## Rattus norvegicus Fadd FAS-associated death domain protein

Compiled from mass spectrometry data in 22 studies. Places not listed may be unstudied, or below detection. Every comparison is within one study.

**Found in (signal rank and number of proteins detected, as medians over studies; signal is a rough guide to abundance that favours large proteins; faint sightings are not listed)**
- ovary: rank 680 of 2400 (1 study)
- heart: rank 1700 of 4400 (7 studies, 870 to 3400)
- heart left ventricle: rank 1800 of 3300 (2 studies, 1600 to 1900)
- PC12 cells: rank 1900 of 3900 (1 study)
- right ventricle: rank 2400 of 5300 (1 study)
- astrocytes: rank 2000 of 3700 (1 study)
- left ventricle: rank 2500 of 5400 (1 study)
- right atrium: rank 2700 of 5700 (1 study)
- INS-1 cells: rank 2600 of 5000 (1 study)
- left atrium: rank 2800 of 5600 (1 study)
- NR8383 cells: rank 3000 of 6000 (1 study)
- liver: rank 2500 of 4100 (3 studies, 340 to 4200)
- INS-1E cells: rank 4300 of 10000 (1 study)
- cardiomyocytes: rank 3200 of 4800 (2 studies, 2800 to 3600)
- heart primordium: rank 4200 of 7200 (1 study)
- primitive heart tube: rank 4300 of 7100 (1 study)
- cultured neuronal cells: rank 4400 of 6300 (1 study)

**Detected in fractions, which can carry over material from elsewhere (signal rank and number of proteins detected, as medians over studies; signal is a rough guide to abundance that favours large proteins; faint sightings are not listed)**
- INS-1E cells, cytoplasm: rank 2000 of 6800 (1 study)

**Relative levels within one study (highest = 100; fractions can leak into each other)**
- fractions of INS-1E cells: cytoplasm 100, whole 28

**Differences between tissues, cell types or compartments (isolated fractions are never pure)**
- cytoplasm vs total lysate [Rattus norvegicus INS-1E cells]: 2.4-fold higher (n=3)
- membrane fraction vs total lysate [Rattus norvegicus INS-1E cells]: quantified only in total (n=3)
- nucleus vs total lysate [Rattus norvegicus INS-1E cells]: quantified only in total (n=3)